== Nucleus pulposus proteins in Sdc4 knockout versus wild-type mouse tail discs under increased flexion ==

Syndecan-4 (Sdc4) is a transmembrane heparan sulfate proteoglycan involved in matrix turnover and mechanosensing in the disc. Nucleus pulposus from tail-base discs Ca3/4 to Ca5/6, which naturally experience more flexion, was compared between Sdc4 knockout and wild-type mice. Each sample pooled three discs from two animals.

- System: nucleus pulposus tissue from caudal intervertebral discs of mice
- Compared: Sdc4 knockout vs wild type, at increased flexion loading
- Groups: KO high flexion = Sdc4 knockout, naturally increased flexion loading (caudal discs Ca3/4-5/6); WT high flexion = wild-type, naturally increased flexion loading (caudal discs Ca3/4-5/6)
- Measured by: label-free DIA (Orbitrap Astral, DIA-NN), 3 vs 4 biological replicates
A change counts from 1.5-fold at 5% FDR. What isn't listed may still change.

Of 3547 proteins compared, none was higher and 1 lower in “KO high flexion” than in “WT high flexion”.

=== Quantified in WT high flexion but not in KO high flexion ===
- Sdc4 (Syndecan-4) | 4/4 replicates

Syndecan-4 is not detected in the knockout discs, confirming the deletion.